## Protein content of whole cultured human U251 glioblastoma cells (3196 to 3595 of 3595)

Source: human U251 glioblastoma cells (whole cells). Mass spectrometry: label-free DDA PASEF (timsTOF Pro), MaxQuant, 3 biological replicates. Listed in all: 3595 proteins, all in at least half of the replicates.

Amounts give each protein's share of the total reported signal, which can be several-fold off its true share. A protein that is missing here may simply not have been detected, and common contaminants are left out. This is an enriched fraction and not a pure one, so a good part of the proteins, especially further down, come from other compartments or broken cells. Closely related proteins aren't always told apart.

symbol,protein id,abundance (ppm),found in,known location
ACBD6,Q9BR61,7.2,3/3,cytoplasm and nucleus
GNL2,Q13823,7.1,3/3,nucleus and nucleolus
MDC1,Q14676,7.1,3/3,nucleus and chromosome
STK17A,Q9UEE5,7.1,3/3,nucleus
NCK1/NCK2,P16333,7.1,2/3,cytoplasm and endoplasmic reticulum
MRPL46,Q9H2W6,7.1,3/3,mitochondrion
RND3,P61587,7.1,2/3,Golgi
TSPAN15,O95858,7.1,2/3,cell membrane and late endosome membrane
MFGE8,Q08431,7.1,2/3,membrane and secreted
DCAKD,Q8WVC6,7.1,2/3,
IPO8,O15397,7.1,3/3,cytoplasm and nucleus
MBNL2,Q5VZF2,7.1,2/3,nucleus and cytoplasm
TTC19,Q6DKK2,7.1,2/3,mitochondrion
ITPK1,Q13572,7,2/3,
STK11IP,Q8N1F8,7,3/3,cytoplasm
AGPAT5,Q9NUQ2,7,2/3,endoplasmic reticulum and nucleus
QTRT2,Q9H974,7,3/3,cytoplasm and mitochondrion
RAB31,Q13636,7,3/3,Golgi and early endosome
PRKAR2B,P31323,7,2/3,cytoplasm and cell membrane
ASCC3,Q8N3C0,6.9,2/3,nucleus and cytoplasm
BRAT1,Q6PJG6,6.9,3/3,nucleus and cytoplasm
NEDD1,Q8NHV4,6.9,2/3,cytoplasm and cytoskeleton
MAP3K4,Q9Y6R4,6.9,3/3,cytoplasm and perinuclear region
GIT2,Q14161,6.9,2/3,
VPS51,Q9UID3,6.9,3/3,Golgi and recycling endosome
CANT1,Q8WVQ1,6.9,2/3,endoplasmic reticulum and Golgi
CLDND1,Q9NY35,6.9,3/3,cell junction and tight junction
TFB1M,Q8WVM0,6.9,2/3,mitochondrion
AKR1C1/AKR1C2,Q04828,6.9,2/3,cytoplasm and cytosol
SPTLC2,O15270,6.9,2/3,endoplasmic reticulum
KIF14,Q15058,6.9,2/3,nucleus and cytoplasm
GLUL,P15104,6.9,2/3,cytoplasm and cytosol
PANK2,Q9BZ23,6.9,2/3,mitochondrion and nucleus
C8orf33,Q9H7E9,6.9,3/3,
SMG9,Q9H0W8,6.9,2/3,
WNK1,Q9H4A3,6.9,3/3,cytoplasm and nucleus
PCK2,Q16822,6.9,2/3,mitochondrion
NT5DC2,Q9H857,6.8,2/3,cytoplasm
MARK2,Q7KZI7,6.8,3/3,cell membrane and cytoplasm
PRKCI,P41743,6.8,2/3,cytoplasm and membrane
SPDL1,Q96EA4,6.7,2/3,cytoplasm and cytoskeleton
IGFBP5,P24593,6.7,2/3,secreted and cytoplasm
EPHB4,P54760,6.7,2/3,cell membrane
YTHDC2,Q9H6S0,6.7,3/3,cytoplasm and perinuclear region
LARS2,Q15031,6.7,2/3,mitochondrion
TRMT6,Q9UJA5,6.7,2/3,nucleus
SEMA3C,Q99985,6.7,3/3,secreted
WDR26,Q9H7D7,6.7,2/3,cytoplasm and nucleus
COG7,P83436,6.7,2/3,Golgi
RABAC1,Q9UI14,6.7,2/3,cell membrane and cytoplasm
IL1RAP,Q9NPH3,6.6,2/3,cell membrane and secreted
PKN2,Q16513,6.6,2/3,cytoplasm and nucleus
TP53BP2,Q13625,6.6,3/3,cytoplasm and perinuclear region
TM9SF1,O15321,6.6,3/3,lysosome and cytoplasmic vesicle
DHRS3,O75911,6.6,2/3,membrane
LSAMP,Q13449,6.6,2/3,cell membrane
JMJD6,Q6NYC1,6.5,2/3,nucleus and nucleoplasm
SLC1A3,P43003,6.5,3/3,cell membrane
CTSA,P10619,6.5,2/3,lysosome
LCLAT1,Q6UWP7,6.5,2/3,endoplasmic reticulum
PIP4K2A,P48426,6.5,3/3,cell membrane and nucleus
EVA1B,Q9NVM1,6.5,2/3,membrane
GGCX,P38435,6.5,2/3,endoplasmic reticulum
CMC4,P56277,6.5,2/3,mitochondrion
COL1A1,P02452,6.5,2/3,secreted and extracellular space
CLGN,O14967,6.5,3/3,endoplasmic reticulum
DNPH1,O43598,6.5,2/3,cytoplasm and nucleus
NEK9,Q8TD19,6.5,3/3,cytoplasm and nucleus
CPNE2,Q96FN4,6.5,2/3,cytoplasm and nucleus
EFR3A,Q14156,6.5,2/3,cell membrane and cytoplasm
GOLGA5,Q8TBA6,6.4,3/3,Golgi
DCUN1D1,Q96GG9,6.4,2/3,nucleus and cytoplasm
NSA2,O95478,6.4,3/3,nucleus and nucleolus
PRPF3,O43395,6.4,3/3,nucleus
PWP1,Q13610,6.4,2/3,nucleus and nucleolus
RFT1,Q96AA3,6.4,2/3,endoplasmic reticulum
LIMD1,Q9UGP4,6.4,3/3,cytoplasm and nucleus
NLE1,Q9NVX2,6.4,2/3,nucleus and nucleolus
PHLDB1,Q86UU1,6.3,3/3,
UNC5C,O95185,6.3,2/3,cell membrane and cell surface
MRPS16,Q9Y3D3,6.3,2/3,mitochondrion
MSTO1,Q9BUK6,6.3,2/3,mitochondrion and cytoplasm
KIF2C,Q99661,6.3,2/3,cytoplasm and cytoskeleton
TMEM259,Q4ZIN3,6.3,2/3,endoplasmic reticulum
KIFC1,Q9BW19,6.3,3/3,nucleus and cytoplasm
BET1,O15155,6.2,2/3,endoplasmic reticulum and Golgi
ESF1,Q9H501,6.2,3/3,nucleus and nucleolus
KNSTRN,Q9Y448,6.2,2/3,nucleus and chromosome
PYCR1,P32322,6.2,2/3,mitochondrion
THOC7,Q6I9Y2,6.2,3/3,cytoplasm and nucleus
CLASP1,Q7Z460,6.1,3/3,cytoplasm and cytoskeleton
HECTD1,Q9ULT8,6.1,2/3,
HAUS6,Q7Z4H7,6.1,2/3,cytoplasm and cytoskeleton
DBT,P11182,6.1,3/3,mitochondrion
STK39,Q9UEW8,6.1,3/3,cytoplasm and nucleus
TLE3/TLE2/TLE1/…,Q04726,6.1,3/3,nucleus
KCTD5,Q9NXV2,6.1,3/3,cytoplasm and cytosol
POLR1A,O95602,6.1,3/3,nucleus and nucleolus
MICU1,Q9BPX6,6,3/3,mitochondrion
C5orf22,Q49AR2,6,3/3,
LDHA,P00338,6,3/3,cytoplasm
TXNDC15,Q96J42,6,2/3,cell projection and cilium membrane
WDR55,Q9H6Y2,6,2/3,nucleus and nucleolus
ACTR1B,P42025,6,2/3,cytoplasm and cytoskeleton
AGAP3,Q96P47,6,2/3,cytoplasm
TRIM56,Q9BRZ2,5.9,2/3,cytoplasm
DHRS1,Q96LJ7,5.9,2/3,endoplasmic reticulum
RBBP5,Q15291,5.9,2/3,nucleus
EPN2,O95208,5.9,2/3,cytoplasm and cytoplasmic vesicle
SRC,P12931,5.9,2/3,cell membrane and mitochondrion
RAB4B,P61018,5.9,3/3,cell membrane and early endosome membrane
ALG3,Q92685,5.9,2/3,endoplasmic reticulum
PGP,A6NDG6,5.9,2/3,
DVL2,O14641,5.9,2/3,cell membrane and cytoplasm
MED17,Q9NVC6,5.9,2/3,nucleus
CHMP2B/CORO2A,Q9UQN3,5.8,3/3,cytoplasm and cytosol
MGAT2,Q10469,5.8,3/3,Golgi
FAHD1,Q6P587,5.8,2/3,mitochondrion and cytoplasm
KCMF1,Q9P0J7,5.8,3/3,cytoplasm and late endosome
LGALS8,O00214,5.8,2/3,cytoplasmic vesicle and cytoplasm
POLD3,Q15054,5.8,2/3,cytoplasm and nucleus
EML1,O00423,5.8,2/3,cytoplasm and perinuclear region
RAP2B,P61225,5.8,3/3,recycling endosome membrane
POLA1,P09884,5.7,2/3,nucleus and cytoplasm
SH3GLB2,Q9NR46,5.7,3/3,cytoplasm
FKBP5,Q13451,5.7,3/3,cytoplasm and nucleus
FNDC3A,Q9Y2H6,5.7,2/3,Golgi
COG1,Q8WTW3,5.7,2/3,Golgi
DUS3L,Q96G46,5.7,3/3,
DHX57,Q6P158,5.7,2/3,
TXNRD2,Q9NNW7,5.7,2/3,mitochondrion
RNASET2,O00584,5.6,2/3,secreted and lysosome
CDC23,Q9UJX2,5.6,2/3,
ARMC6,Q6NXE6,5.6,2/3,
ALG1,Q9BT22,5.6,3/3,endoplasmic reticulum
EPB41L1,Q9H4G0,5.6,2/3,cytoplasm and cytoskeleton
HINT3,Q9NQE9,5.6,2/3,cytoplasm and nucleus
CAAP1,Q9H8G2,5.6,3/3,
CUX1,Q13948,5.6,2/3,Golgi
RPAP1,Q9BWH6,5.6,3/3,nucleus
TSSC4,Q9Y5U2,5.6,2/3,nucleus and cytoplasm
SLC7A1,P30825,5.5,3/3,cell membrane
C8orf82,Q6P1X6,5.5,2/3,
MRPL2,Q5T653,5.5,2/3,mitochondrion
SEC24A,O95486,5.5,3/3,cytoplasmic vesicle and copii-coated vesicle membrane
QSOX2,Q6ZRP7,5.5,2/3,membrane and secreted
MPC2,O95563,5.5,2/3,mitochondrion
PKP1,Q13835,5.5,2/3,cell junction and desmosome
TOMM6,Q96B49,5.5,2/3,mitochondrion
DHX16,O60231,5.4,2/3,nucleus and nucleoplasm
DNAAF10,Q96MX6,5.4,2/3,dynein axonemal particle
GID8,Q9NWU2,5.4,2/3,cytoplasm and nucleus
DHRS7,Q9Y394,5.4,2/3,endoplasmic reticulum
C17orf75,Q9HAS0,5.4,3/3,Golgi and cytoplasmic vesicle
SLAIN2,Q9P270,5.4,2/3,cytoplasm and cytoskeleton
INTS7,Q9NVH2,5.4,3/3,nucleus and chromosome
GET4,Q7L5D6,5.4,2/3,cytoplasm and cytosol
PES1,O00541,5.4,2/3,nucleus and nucleolus
XAB2,Q9HCS7,5.4,2/3,nucleus
PKN1,Q16512,5.3,2/3,cytoplasm and nucleus
SRPK1,Q96SB4,5.3,2/3,cytoplasm and nucleus
RHOJ,Q9H4E5,5.3,3/3,cell membrane
CTR9,Q6PD62,5.3,3/3,nucleus
C1orf52,Q8N6N3,5.3,2/3,
RPS15,P62841,5.3,3/3,cytoplasm
GSDME,O60443,5.3,3/3,cell membrane and cytoplasm
UBP1,Q9NZI7,5.3,2/3,nucleus
RELL1,Q8IUW5,5.3,3/3,cell membrane
NME3,Q13232,5.3,2/3,mitochondrion and cytoplasm
PLBD2,Q8NHP8,5.3,3/3,lysosome
RPP40,O75818,5.3,2/3,nucleus and nucleolus
CCZ1/CCZ1B,P86791,5.3,2/3,lysosome
HAUS7,Q99871,5.3,3/3,cytoplasm and cytoskeleton
TRIM33,Q9UPN9,5.2,2/3,nucleus
PPP2R5D/PPP2R5C,Q14738,5.2,2/3,cytoplasm and nucleus
TMLHE,Q9NVH6,5.2,2/3,mitochondrion
EML3,Q32P44,5.2,2/3,cytoplasm and cytoskeleton
AIFM2,Q9BRQ8,5.2,2/3,lipid droplet and cell membrane
ARL6IP4,Q66PJ3,5.2,3/3,nucleus and nucleolus
DHX36,Q9H2U1,5.2,2/3,nucleus and cytoplasm
NOP10,Q9NPE3,5.2,3/3,nucleus and nucleolus
EPB41,P11171,5.1,2/3,cytoplasm and cytoskeleton
ITGA2,P17301,5.1,2/3,membrane
STX16,O14662,5.1,2/3,Golgi and cytoplasm
WDR45B,Q5MNZ6,5.1,2/3,preautophagosomal structure and lysosome
ZFTRAF1,P0DTL6,5.1,2/3,cytoplasm and perinuclear region
NIPSNAP1,Q9BPW8,5.1,2/3,mitochondrion
KRI1,Q8N9T8,5.1,2/3,
PAWR,Q96IZ0,5.1,2/3,cytoplasm and nucleus
RPP30,P78346,5,3/3,nucleus and nucleolus
COG3,Q96JB2,5,2/3,Golgi
PLPP2,O43688,5,2/3,membrane and cell membrane
WTAP,Q15007,5,2/3,nucleus and nucleoplasm
ARHGAP35,Q9NRY4,5,3/3,cytoplasm and cytoskeleton
VPS11,Q9H270,5,2/3,endosome and late endosome membrane
RANBP6,O60518,4.9,3/3,cytoplasm and nucleus
CHST3,Q7LGC8,4.9,2/3,Golgi
TREX1,Q9NSU2,4.9,2/3,nucleus and cytoplasm
RABEP2,Q9H5N1,4.9,2/3,cytoplasm and early endosome
INTS3,Q68E01,4.9,2/3,nucleus and cytoplasm
CFI,P05156,4.9,2/3,secreted and extracellular space
GINS3,Q9BRX5,4.8,3/3,nucleus and chromosome
NACC2,Q96BF6,4.8,3/3,nucleus
MRRF,Q96E11,4.8,2/3,mitochondrion
POGZ,Q7Z3K3,4.8,2/3,nucleus and chromosome
PTPRA,P18433,4.8,2/3,cell membrane and cell junction
DNTTIP2,Q5QJE6,4.8,2/3,nucleus and nucleolus
PDE4DIP,Q5VU43,4.7,2/3,Golgi and cytoplasm
OSBPL3,Q9H4L5,4.7,3/3,endoplasmic reticulum and cytoplasm
RPRD2,Q5VT52,4.7,2/3,
CYSTM1,Q9H1C7,4.7,3/3,membrane
PYM1,Q9BRP8,4.7,2/3,cytoplasm and nucleus
BAG5,Q9UL15,4.7,2/3,
PPIG,Q13427,4.7,3/3,nucleus
SNX17,Q15036,4.6,2/3,cytoplasm and early endosome
NLGN4Y/NLGN4X,Q8NFZ3,4.6,2/3,cell membrane and postsynaptic density membrane
TMED3,Q9Y3Q3,4.6,2/3,endoplasmic reticulum and Golgi
NEDD4L,Q96PU5,4.6,2/3,cytoplasm and Golgi
FAS,P25445,4.6,2/3,cell membrane and membrane raft
LRP1,Q07954,4.6,2/3,cell membrane and membrane
UTP6,Q9NYH9,4.6,2/3,nucleus and nucleolus
SMARCA1,P28370,4.6,3/3,nucleus and chromosome
SYNRG,Q9UMZ2,4.5,2/3,cytoplasm and Golgi
CEP41,Q9BYV8,4.5,2/3,cytoplasm and cytoskeleton
XRCC4,Q13426,4.5,2/3,nucleus and chromosome
EDC3,Q96F86,4.5,2/3,cytoplasm and p-body
KATNAL1,Q9BW62,4.5,3/3,cytoplasm and cytoskeleton
LAMA4,Q16363,4.5,3/3,secreted and extracellular space
PEF1,Q9UBV8,4.5,2/3,cytoplasm and endoplasmic reticulum
PAPOLA/PAPOLB,P51003,4.5,2/3,cytoplasm and nucleus
TDRD7,Q8NHU6,4.5,2/3,cytoplasm
AURKB,Q96GD4,4.5,2/3,nucleus and chromosome
MMAB,Q96EY8,4.5,2/3,mitochondrion
RBM15,Q96T37,4.4,2/3,nucleus and nucleoplasm
IRS2,Q9Y4H2,4.4,3/3,cytoplasm and cytosol
CTCF,P49711,4.4,3/3,nucleus and nucleoplasm
HARS2,P49590,4.4,2/3,mitochondrion
CDC27,P30260,4.3,2/3,nucleus and cytoplasm
LDAH,Q9H6V9,4.3,2/3,lipid droplet and endoplasmic reticulum
MRPS10,P82664,4.3,2/3,mitochondrion
NOL6,Q9H6R4,4.3,2/3,nucleus and nucleolus
FKBP7,Q9Y680,4.2,2/3,endoplasmic reticulum
PDK1,Q15118,4.2,2/3,mitochondrion
CACUL1,Q86Y37,4.2,3/3,
MAN1B1,Q9UKM7,4.2,2/3,endoplasmic reticulum
SCAF8,Q9UPN6,4.2,2/3,nucleus
ASAP1,Q9ULH1,4.1,2/3,cytoplasm and membrane
MRPS35,P82673,4.1,2/3,mitochondrion
LTN1,O94822,4.1,2/3,cytoplasm and cytosol
RDH13,Q8NBN7,4.1,2/3,mitochondrion
CSNK1G2/CSNK1G1/CSNK1G3,P78368,4.1,2/3,cytoplasm and cell cortex
SUPV3L1,Q8IYB8,4.1,2/3,nucleus and mitochondrion
METTL2A,Q96IZ6,4.1,2/3,cytoplasm
CNOT9,Q92600,4.1,2/3,nucleus and cytoplasm
DIS3,Q9Y2L1,4,3/3,cytoplasm and nucleus
COG5,Q9UP83,4,2/3,cytoplasm and cytosol
NCS1,P62166,4,2/3,Golgi and postsynaptic density
GTPBP6,O43824,4,2/3,
RNF40,O75150,4,2/3,nucleus
RAB27B,O00194,4,2/3,membrane and late endosome
VPS37C,A5D8V6,4,2/3,late endosome membrane
CDKAL1,Q5VV42,4,2/3,endoplasmic reticulum
NRBP1,Q9UHY1,4,3/3,cytoplasm and cell cortex
PDCD11,Q14690,4,2/3,nucleus and nucleolus
MAP3K20,Q9NYL2,4,2/3,cytoplasm and nucleus
WDR4,P57081,4,2/3,nucleus and chromosome
COX11,Q9Y6N1,4,2/3,mitochondrion
INTS14,Q96SY0,4,3/3,nucleus
UNK,Q9C0B0,3.9,3/3,cytoplasm
INPP5K,Q9BT40,3.9,3/3,endoplasmic reticulum and cytoplasm
SRR,Q9GZT4,3.9,3/3,
DAGLB,Q8NCG7,3.8,2/3,cell membrane
CNOT11,Q9UKZ1,3.8,2/3,cytoplasm and nucleus
YPEL5,P62699,3.8,2/3,nucleus and cytoplasm
TMA7,Q9Y2S6,3.8,2/3,
GPAT3,Q53EU6,3.8,3/3,endoplasmic reticulum
RFC1,P35251,3.8,2/3,nucleus
ABCB7,O75027,3.8,2/3,mitochondrion
RIPOR1,Q6ZS17,3.8,2/3,cytoplasm and Golgi
VANGL1,Q8TAA9,3.8,2/3,cell membrane
TTI1,O43156,3.8,3/3,cytoplasm
UCK2,Q9BZX2,3.8,2/3,
EDNRB,P24530,3.8,2/3,cell membrane
UBTD1/UBTD2,Q9HAC8,3.8,2/3,
BMP2K,Q9NSY1,3.7,3/3,nucleus
STAT5B/STAT5A,P51692,3.7,2/3,cytoplasm and nucleus
NMD3,Q96D46,3.7,2/3,cytoplasm and nucleus
PLPP1,O14494,3.7,2/3,cell membrane and apical cell membrane
ZBTB8OS,Q8IWT0,3.7,2/3,
ARIH1,Q9Y4X5,3.6,2/3,cytoplasm and nucleus
FERMT2,Q96AC1,3.6,2/3,cytoplasm and cell cortex
IQGAP3,Q86VI3,3.6,2/3,
SLC37A3,Q8NCC5,3.6,2/3,endoplasmic reticulum and lysosome
NMNAT1,Q9HAN9,3.6,2/3,nucleus
MKRN2,Q9H000,3.6,2/3,cytoplasm and nucleus
RNF2,Q99496,3.6,2/3,nucleus and cytoplasm
PDZRN3,Q9UPQ7,3.6,2/3,synapse and cytoplasm
CIP2A,Q8TCG1,3.6,2/3,cytoplasm and chromosome
ISOC2,Q96AB3,3.5,2/3,cytoplasm and nucleus
ATRN,O75882,3.5,2/3,cell membrane and secreted
FOCAD,Q5VW36,3.5,2/3,cell junction and focal adhesion
DPCD,Q9BVM2,3.5,2/3,
TMEM167A,Q8TBQ9,3.5,3/3,Golgi
DHRS7B,Q6IAN0,3.4,2/3,endoplasmic reticulum
SPOUT1,Q5T280,3.4,2/3,cytoplasm and cytoskeleton
DENND4C,Q5VZ89,3.4,2/3,cytoplasmic vesicle membrane and cell membrane
PODXL,O00592,3.4,2/3,apical cell membrane and cell projection
WDR3,Q9UNX4,3.4,2/3,nucleus and nucleolus
BABAM2,Q9NXR7,3.4,3/3,cytoplasm and nucleus
GHDC,Q8N2G8,3.4,2/3,endoplasmic reticulum and nucleus
MMS19,Q96T76,3.4,2/3,nucleus and cytoplasm
YTHDF1,Q9BYJ9,3.3,2/3,cytoplasm and p-body
TKFC,Q3LXA3,3.3,2/3,
THOC5,Q13769,3.3,2/3,nucleus and cytoplasm
REPIN1,Q9BWE0,3.3,2/3,nucleus and cytoplasm
PSD3,Q9NYI0,3.3,2/3,cell membrane and cell projection
TRAPPC1,Q9Y5R8,3.3,2/3,Golgi and endoplasmic reticulum
RAB2B,Q8WUD1,3.2,2/3,cell membrane and endoplasmic reticulum
TANGO6,Q9C0B7,3.2,2/3,membrane
TNFAIP2,Q03169,3.2,2/3,
RBM26,Q5T8P6,3.2,2/3,
BORCS6,Q96GS4,3.2,2/3,lysosome
SORBS1,Q9BX66,3.2,2/3,cell junction and adherens junction
TRMT1L,Q7Z2T5,3.2,2/3,nucleus and nucleolus
RAMAC,Q9BTL3,3.2,2/3,nucleus
KRT18,P05783,3.2,2/3,nucleus and cytoplasm
CUEDC1,Q9NWM3,3.2,2/3,
VPS52,Q8N1B4,3.2,2/3,Golgi and endosome membrane
BTAF1,O14981,3.1,2/3,nucleus
ABHD16A,O95870,3.1,2/3,membrane
GPR89B/GPR89A,P0CG08,3.1,2/3,Golgi
VPS50,Q96JG6,3.1,2/3,recycling endosome and membrane
PIK3R4,Q99570,3.1,2/3,late endosome and cytoplasmic vesicle
NIPA1,Q7RTP0,3.1,2/3,cell membrane and early endosome
NFKB1,P19838,3.1,2/3,cytoplasm and nucleus
GJA1,P17302,3,2/3,cell membrane and cell junction
BCS1L,Q9Y276,3,2/3,mitochondrion
ANKRD13A,Q8IZ07,3,2/3,cell membrane and late endosome
RELCH,Q9P260,3,2/3,recycling endosome and Golgi
EPHA4,P54764,3,2/3,cell membrane and cell projection
ATP7A,Q04656,3,3/3,Golgi and cell membrane
FLAD1,Q8NFF5,2.9,2/3,mitochondrion and cytoplasm
WBP11,Q9Y2W2,2.9,2/3,nucleus and cytoplasm
ANKH,Q9HCJ1,2.9,3/3,cell membrane
ATL2,Q8NHH9,2.9,2/3,endoplasmic reticulum
PCNT,O95613,2.8,2/3,cytoplasm and cytoskeleton
RBBP6,Q7Z6E9,2.8,2/3,nucleus and nucleolus
RPAIN,Q86UA6,2.8,2/3,cytoplasm and nucleus
GOLM1,Q8NBJ4,2.8,2/3,Golgi
MTSS2,Q765P7,2.7,2/3,cytoplasm and cell projection
RBM42,Q9BTD8,2.7,2/3,nucleus and cytoplasm
SRGAP1/SRGAP2,Q7Z6B7,2.7,2/3,
SUN1,O94901,2.7,2/3,nucleus
LRCH3,Q96II8,2.7,2/3,cytoplasm
BYSL,Q13895,2.6,2/3,cytoplasm and nucleus
SIPA1L1,O43166,2.6,2/3,cytoplasm and cytoskeleton
AUP1,Q9Y679,2.6,2/3,endoplasmic reticulum and lipid droplet
AFG2A,Q8NB90,2.6,2/3,cytoplasm and mitochondrion
MRPL10,Q7Z7H8,2.6,2/3,mitochondrion
RUFY3,Q7L099,2.5,2/3,cytoplasm and endomembrane system
CASP6,P55212,2.5,2/3,cytoplasm and nucleus
PARN,O95453,2.5,3/3,nucleus and cytoplasm
NCOR1,O75376,2.4,3/3,nucleus
CLN3,Q13286,2.4,2/3,lysosome and late endosome
MINK1,Q8N4C8,2.4,2/3,cytoplasm and postsynaptic density
PNO1,Q9NRX1,2.3,2/3,nucleus and nucleolus
ANAPC2,Q9UJX6,2.3,2/3,
AGRN,O00468,2.3,2/3,secreted and extracellular space
PYCR3,Q53H96,2.3,2/3,cytoplasm
OSBPL8,Q9BZF1,2.3,2/3,endoplasmic reticulum and nucleus
GEMIN8,Q9NWZ8,2.2,2/3,nucleus and gem
SYNJ2,O15056,2.2,2/3,cytoplasm and cell membrane
SNX15,Q9NRS6,2.2,2/3,cytoplasm and membrane
LRRC1,Q9BTT6,2.2,3/3,cytoplasm and membrane
KIF13A,Q9H1H9,2.1,2/3,cytoplasm and cytoskeleton
COMMD1,Q8N668,2.1,2/3,nucleus and cytoplasm
LRCH2,Q5VUJ6,2.1,2/3,
GDAP2,Q9NXN4,2.1,2/3,
SCRN2,Q96FV2,2.1,2/3,
PLSCR1,O15162,2,2/3,cell membrane and nucleus
PEX11B,O96011,2,2/3,peroxisome
ELP2,Q6IA86,2,2/3,cytoplasm and nucleus
INTS13,Q9NVM9,1.9,3/3,nucleus and cytoplasm
HLTF,Q14527,1.9,2/3,cytoplasm and nucleus
TRMT61A,Q96FX7,1.9,2/3,nucleus
MTERF3,Q96E29,1.9,2/3,mitochondrion
OXR1,Q8N573,1.9,2/3,mitochondrion
HLA-F,P30511,1.9,2/3,cell membrane and early endosome membrane
ZFP91,Q96JP5,1.9,2/3,nucleus
IFT74,Q96LB3,1.9,2/3,cell projection and cilium
REXO4,Q9GZR2,1.8,2/3,nucleus and nucleolus
MRPL35,Q9NZE8,1.8,2/3,mitochondrion
UTP18,Q9Y5J1,1.8,2/3,nucleus and nucleolus
UPF3B,Q9BZI7,1.8,2/3,nucleus and cytoplasm
SFXN4,Q6P4A7,1.7,2/3,mitochondrion
NUDT16,Q96DE0,1.6,2/3,nucleus and nucleoplasm
TDP2,O95551,1.4,2/3,nucleus and pml body
OTUD4,Q01804,1.4,2/3,cytoplasm and nucleus
MED22,Q15528,1.4,2/3,nucleus
TYSND1,Q2T9J0,1.3,2/3,peroxisome